## LOC100499895 (Developmentally-regulated plasma membrane polypeptide), Glycine max

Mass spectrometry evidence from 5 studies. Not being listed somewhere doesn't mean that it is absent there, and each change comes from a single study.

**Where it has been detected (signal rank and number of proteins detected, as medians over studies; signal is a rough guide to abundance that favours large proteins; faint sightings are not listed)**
  leaf  #520 of 1900 (3 studies, 250 to 850)
  leaf (Glycine max with Tetranychus urticae)  #530 of 840 (1 study)
  radicle  #1200 of 3100 (1 study)

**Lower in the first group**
  leaves of soybean plants (Glycine max); Tetranychus urticae infestation (21 days) vs not infested: 4.4-fold (n=3)
  radicles of germinating soybean seeds; 50 mM CaCl2 vs water: 8.1-fold (n=3)